# Neurospora crassa 116 kDa U5 small nuclear ribonucleoprotein component (NCU02572)

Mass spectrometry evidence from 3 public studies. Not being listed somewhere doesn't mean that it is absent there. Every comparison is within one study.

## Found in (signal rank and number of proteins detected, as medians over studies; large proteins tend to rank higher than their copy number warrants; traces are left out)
conidia | no. 320 of 3600 (1 study)
mycelium | no. 900 of 3600 (1 study)
cultured cells | no. 1100 of 3200 (2 studies, 770 to 1500)